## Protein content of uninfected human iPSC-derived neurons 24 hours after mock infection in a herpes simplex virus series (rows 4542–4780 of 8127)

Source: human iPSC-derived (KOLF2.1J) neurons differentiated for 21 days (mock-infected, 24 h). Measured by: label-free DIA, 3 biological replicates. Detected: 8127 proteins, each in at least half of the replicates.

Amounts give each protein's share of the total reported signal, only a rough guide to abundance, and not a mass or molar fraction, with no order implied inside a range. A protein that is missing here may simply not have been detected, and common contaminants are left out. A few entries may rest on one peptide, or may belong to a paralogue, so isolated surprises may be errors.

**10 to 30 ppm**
- AADAT Kynurenine/alpha-aminoadipate aminotransferase, mitochondrial
- ABCC4 ATP-binding cassette sub-family C member 4
- ABHD13 Protein ABHD13
- ACADS Short-chain specific acyl-CoA dehydrogenase, mitochondrial
- ACTB Actin, cytoplasmic 1
- AFG2A ATPase family gene 2 protein homolog A
- AKAP1 A-kinase anchor protein 1, mitochondrial
- AKAP10 A-kinase anchor protein 10, mitochondrial
- AKTIP AKT-interacting protein
- ALG6 Dolichyl pyrophosphate Man9GlcNAc2 alpha-1,3-glucosyltransferase
- AMDHD2 N-acetylglucosamine-6-phosphate deacetylase
- AMN1 Protein AMN1 homolog
- ANAPC5 Anaphase-promoting complex subunit 5
- ANO10 Anoctamin-10
- APAF1 Apoptotic protease-activating factor 1
- ARFIP1 Arfaptin-1
- ARGLU1 Arginine and glutamate-rich protein 1
- ARHGAP18 Rho GTPase-activating protein 18
- ARHGAP23 Rho GTPase-activating protein 23
- ARHGAP44 Rho GTPase-activating protein 44
- ASAP2 Arf-GAP with SH3 domain, ANK repeat and PH domain-containing protein 2
- ASTN2 Astrotactin-2
- ATG101 Autophagy-related protein 101
- ATG16L1 Autophagy-related protein 16-1
- AURKAIP1 Small ribosomal subunit protein mS38
- BACH2 Transcription regulator protein BACH2
- BRAP BRCA1-associated protein
- C7orf25 UPF0415 protein C7orf25
- CACNG4 Voltage-dependent calcium channel gamma-4 subunit
- CDH13 Cadherin-13
- CDK7 Cyclin-dependent kinase 7
- CETN2 Centrin-2
- CGGBP1 CGG triplet repeat-binding protein 1
- CIAO3 Cytosolic iron-sulfur assembly component 3
- CLCN7 H(+)/Cl(-) exchange transporter 7
- CLP1 Polyribonucleotide 5'-hydroxyl-kinase Clp1
- CMSS1 Protein CMSS1
- COL6A1 Collagen alpha-1(VI) chain
- COX15 Heme A synthase COX15
- CPNE4 Copine-4
- CRELD1 Protein disulfide isomerase CRELD1
- CWC22 Pre-mRNA-splicing factor CWC22 homolog
- CYB5A Cytochrome b5
- DCAF13 DDB1- and CUL4-associated factor 13
- DECR1 2,4-dienoyl-CoA reductase [(3E)-enoyl-CoA-producing], mitochondrial
- DES Desmin
- DHX38 Pre-mRNA-splicing factor ATP-dependent RNA helicase PRP16
- DLG1 Disks large homolog 1
- DMAP1 DNA methyltransferase 1-associated protein 1
- DNAJB12 DnaJ homolog subfamily B member 12
- DNAJC3 DnaJ homolog subfamily C member 3
- DNAJC5 DnaJ homolog subfamily C member 5
- DPY19L3 Protein C-mannosyl-transferase DPY19L3
- DUS2 tRNA-dihydrouridine(20) synthase [NAD(P)+]-like
- DYNC2H1 Cytoplasmic dynein 2 heavy chain 1
- DYNLT3 Dynein light chain Tctex-type 3
- EBAG9 Receptor-binding cancer antigen expressed on SiSo cells
- ECEL1 Endothelin-converting enzyme-like 1
- EDEM3 ER degradation-enhancing alpha-mannosidase-like protein 3
- EFNB2 Ephrin-B2
- EHMT2 Histone-lysine N-methyltransferase EHMT2
- ELAC2 Zinc phosphodiesterase ELAC protein 2
- ERCC4 DNA repair endonuclease XPF
- EXOC6 Exocyst complex component 6
- EXOSC1 Exosome complex component CSL4
- EXOSC7 Exosome complex component RRP42
- FCHSD1 F-BAR and double SH3 domains protein 1
- FLVCR1 Choline/ethanolamine transporter FLVCR1
- FUT11 GDP-fucose protein O-fucosyltransferase 4
- GAREM1 GRB2-associated and regulator of MAPK protein 1
- GGCX Vitamin K-dependent gamma-carboxylase
- GIT2 ARF GTPase-activating protein GIT2
- GNPDA2 Glucosamine-6-phosphate deaminase 2
- GPCPD1 Glycerophosphocholine phosphodiesterase GPCPD1
- GPRIN3 G protein-regulated inducer of neurite outgrowth 3
- GPT2 Alanine aminotransferase 2
- GRIK2 Glutamate receptor ionotropic, kainate 2
- GRPEL2 GrpE protein homolog 2, mitochondrial
- GUCY1A1 Guanylate cyclase soluble subunit alpha-1
- HAT1 Histone acetyltransferase type B catalytic subunit
- HEBP2 Heme-binding protein 2
- HIF1AN Hypoxia-inducible factor 1-alpha inhibitor
- HMBS Porphobilinogen deaminase
- HS2ST1 Heparan sulfate 2-O-sulfotransferase 1
- INPP4B Inositol polyphosphate 4-phosphatase type II
- INPP5K Inositol polyphosphate 5-phosphatase K
- JPT1 Jupiter microtubule associated homolog 1
- KDM4B Lysine-specific demethylase 4B
- LPAR2 Lysophosphatidic acid receptor 2
- MAD1L1 Mitotic spindle assembly checkpoint protein MAD1
- MAD2L2 Mitotic spindle assembly checkpoint protein MAD2B
- MAN1B1 Endoplasmic reticulum mannosyl-oligosaccharide 1,2-alpha-mannosidase
- MAP3K7 Mitogen-activated protein kinase kinase kinase 7
- MAPK14 Mitogen-activated protein kinase 14
- MARK4 MAP/microtubule affinity-regulating kinase 4
- MAU2 MAU2 chromatid cohesion factor homolog
- MED23 Mediator of RNA polymerase II transcription subunit 23
- MED24 Mediator of RNA polymerase II transcription subunit 24
- MED27 Mediator of RNA polymerase II transcription subunit 27
- MEN1 Menin
- MIA3 Transport and Golgi organization protein 1 homolog
- MIEN1 Migration and invasion enhancer 1
- MIPEP Mitochondrial intermediate peptidase
- MMTAG2 Multiple myeloma tumor-associated protein 2
- MON1A Vacuolar fusion protein MON1 homolog A
- MORF4L1 Mortality factor 4-like protein 1
- MRM3 rRNA methyltransferase 3, mitochondrial
- MRPL35 Large ribosomal subunit protein bL35m
- MRPL49 Large ribosomal subunit protein mL49
- MRTFA Myocardin-related transcription factor A
- MTARC1 Mitochondrial amidoxime-reducing component 1
- MTRES1 Mitochondrial transcription rescue factor 1
- MYO9A Unconventional myosin-IXa
- NAA16 N-alpha-acetyltransferase 16, NatA auxiliary subunit
- NACC1 Nucleus accumbens-associated protein 1
- NAV3 Neuron navigator 3
- NBN Nibrin
- NCKIPSD NCK-interacting protein with SH3 domain
- NDUFAF1 Complex I intermediate-associated protein 30, mitochondrial
- NDUFAF5 Arginine-hydroxylase NDUFAF5, mitochondrial
- NDUFAF6 NADH dehydrogenase (ubiquinone) complex I, assembly factor 6
- NDUFAF7 Protein arginine methyltransferase NDUFAF7, mitochondrial
- NDUFS6 NADH dehydrogenase [ubiquinone] iron-sulfur protein 6, mitochondrial
- NFYC Nuclear transcription factor Y subunit gamma
- NKRF NF-kappa-B-repressing factor
- NLE1 Notchless protein homolog 1
- NME2P1 Putative nucleoside diphosphate kinase
- NME6 Nucleoside diphosphate kinase 6
- NPEPL1 Probable aminopeptidase NPEPL1
- NTF3 Neurotrophin-3
- OPHN1 Oligophrenin-1
- ORC4 Origin recognition complex subunit 4
- OS9 Protein OS-9
- OSBPL10 Oxysterol-binding protein-related protein 10
- OSCP1 Protein OSCP1
- PARG Poly(ADP-ribose) glycohydrolase
- PARL Presenilin-associated rhomboid-like protein, mitochondrial
- PATZ1 POZ-, AT hook-, and zinc finger-containing protein 1
- PCDH7 Protocadherin-7
- PCDHB5 Protocadherin beta-5
- PCP4 Calmodulin regulator protein PCP4
- PFDN5 Prefoldin subunit 5
- PFDN6 Prefoldin subunit 6
- PHETA1 Sesquipedalian-1
- PIK3R4 Phosphoinositide 3-kinase regulatory subunit 4
- PODXL2 Podocalyxin-like protein 2
- POFUT2 GDP-fucose protein O-fucosyltransferase 2
- POLR3F DNA-directed RNA polymerase III subunit RPC6
- PPP1R14B Protein phosphatase 1 regulatory subunit 14B
- PPWD1 Peptidylprolyl isomerase domain and WD repeat-containing protein 1
- PREX1 Phosphatidylinositol 3,4,5-trisphosphate-dependent Rac exchanger 1 protein
- PRMT8 Protein arginine N-methyltransferase 8
- PRPF40B Pre-mRNA-processing factor 40 homolog B
- PSMG3 Proteasome assembly chaperone 3
- PTCD1 Pentatricopeptide repeat-containing protein 1, mitochondrial
- PTP4A3 Protein tyrosine phosphatase type IVA 3
- PURG Purine-rich element-binding protein gamma
- PXK PX domain-containing protein kinase-like protein
- PXYLP1 2-phosphoxylose phosphatase 1
- RAB32 Ras-related protein Rab-32
- RABEP2 Rab GTPase-binding effector protein 2
- RALGAPA2 Ral GTPase-activating protein subunit alpha-2
- RASA3 Ras GTPase-activating protein 3
- RASSF2 Ras association domain-containing protein 2
- RBKS Ribokinase
- RFC1 Replication factor C subunit 1
- RGMA Repulsive guidance molecule A
- RGS10 Regulator of G-protein signaling 10
- RIOK1 Serine/threonine-protein kinase RIO1
- RMND5A E3 ubiquitin-protein transferase RMND5A
- RPUSD3 Mitochondrial mRNA pseudouridine synthase RPUSD3
- RSPRY1 RING finger and SPRY domain-containing protein 1
- RSRC2 Arginine/serine-rich coiled-coil protein 2
- SAAL1 Protein SAAL1
- SCAF4 SR-related and CTD-associated factor 4
- SCG3 Secretogranin-3
- SEC22A Vesicle-trafficking protein SEC22a
- SERINC5 Serine incorporator 5
- SETDB1 Histone-lysine N-methyltransferase SETDB1
- SF3B4 Splicing factor 3B subunit 4
- SHANK1 SH3 and multiple ankyrin repeat domains protein 1
- SLC16A2 Monocarboxylate transporter 8
- SLC1A1 Excitatory amino acid transporter 3
- SLC25A40 Mitochondrial glutathione transporter SLC25A40
- SLC33A1 Acetyl-coenzyme A transporter 1
- SLC37A3 Sugar phosphate exchanger 3
- SLC6A17 Sodium-dependent neutral amino acid transporter SLC6A17
- SLC9A1 Sodium/hydrogen exchanger 1
- SLIT2 Slit homolog 2 protein
- SMG5 Nonsense-mediated mRNA decay factor SMG5
- SNPH Syntaphilin
- SNX11 Sorting nexin-11
- SNX29 Sorting nexin-29
- SPPL2B Signal peptide peptidase-like 2B
- SSU72 RNA polymerase II subunit A C-terminal domain phosphatase SSU72
- STAT3 Signal transducer and activator of transcription 3
- STK38L Serine/threonine-protein kinase 38-like
- SUGP1 SURP and G-patch domain-containing protein 1
- SYNM Synemin
- TAPT1 Transmembrane anterior posterior transformation protein 1 homolog
- TBPL2/TBP TATA box-binding protein-like 2
- TGFBR1 TGF-beta receptor type-1
- TIMM29 Mitochondrial import inner membrane translocase subunit Tim29
- TLN1 Talin-1
- TMEM41A Transmembrane protein 41A
- TPBGL Trophoblast glycoprotein-like
- TRAPPC13 Trafficking protein particle complex subunit 13
- TRIM67/TRIM9 Tripartite motif-containing protein 67
- TRIOBP TRIO and F-actin-binding protein
- TSPAN9 Tetraspanin-9
- TUBGCP4 Gamma-tubulin complex component 4
- TVP23C/TVP23B Golgi apparatus membrane protein TVP23 homolog C
- TXLNG Gamma-taxilin
- UBAC1 Ubiquitin-associated domain-containing protein 1
- UBE2A Ubiquitin-conjugating enzyme E2 A
- UBE2J1 Ubiquitin-conjugating enzyme E2 J1
- UBE3C Ubiquitin-protein ligase E3C
- UBR2 E3 ubiquitin-protein ligase UBR2
- UGCG Ceramide glucosyltransferase
- UHRF2 E3 ubiquitin-protein ligase UHRF2
- UQCC2 Ubiquinol-cytochrome c reductase complex assembly factor 2
- URM1 Ubiquitin-related modifier 1
- USP13 Ubiquitin carboxyl-terminal hydrolase 13
- UTP3 Something about silencing protein 10
- UTP6 U3 small nucleolar RNA-associated protein 6 homolog
- VTI1B Vesicle transport through interaction with t-SNAREs homolog 1B
- WASF2 Actin-binding protein WASF2
- YBEY Endoribonuclease YbeY
- YEATS4 YEATS domain-containing protein 4
- YRDC Threonylcarbamoyl-AMP synthase
- YY2/YY1 Transcription factor YY2
- ZCCHC17 Zinc finger CCHC domain-containing protein 17
- ZDHHC3 Palmitoyltransferase ZDHHC3
- ZDHHC4 Palmitoyltransferase ZDHHC4
- ZDHHC5 Palmitoyltransferase ZDHHC5
- ZER1 Protein zer-1 homolog
- ZMYM4 Zinc finger MYM-type protein 4
- ZNF706 Zinc finger protein 706
- ZYX Zyxin